**Oryza sativa Elongation factor 1-gamma 2 (Os02g0220500)**

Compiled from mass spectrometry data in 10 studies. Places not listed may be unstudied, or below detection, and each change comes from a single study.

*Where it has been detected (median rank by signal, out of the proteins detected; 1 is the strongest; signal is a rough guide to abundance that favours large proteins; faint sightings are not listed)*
• seed	rank 150 of 6000 (1 study)
• seedling	rank 180 of 4200 (1 study)
• leaf	rank 340 of 7500 (5 studies, 240 to 3100)
• shoot	rank 510 of 4300 (1 study)
• shoot (Oryza sativa with Rhizoctonia solani)	rank 540 of 4300 (1 study)
• cultured cells	rank 460 of 1900 (1 study)

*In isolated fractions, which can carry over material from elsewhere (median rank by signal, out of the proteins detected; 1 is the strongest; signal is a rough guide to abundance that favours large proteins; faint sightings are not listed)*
• mature grain, starch granules	rank 110 of 1200 (1 study)
• leaf, plasma membrane	rank 160 of 2000 (1 study)
• etiolated seedling, plasma membrane	rank 300 of 1500 (1 study)
• shoot, extracellular vesicles	rank 730 of 3900 (1 study)
• shoot, extracellular vesicles (Oryza sativa with Rhizoctonia solani)	rank 700 of 3300 (1 study)

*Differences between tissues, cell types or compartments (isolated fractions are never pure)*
• seed vs leaf, in Oryza sativa: 2.6× higher (n=3)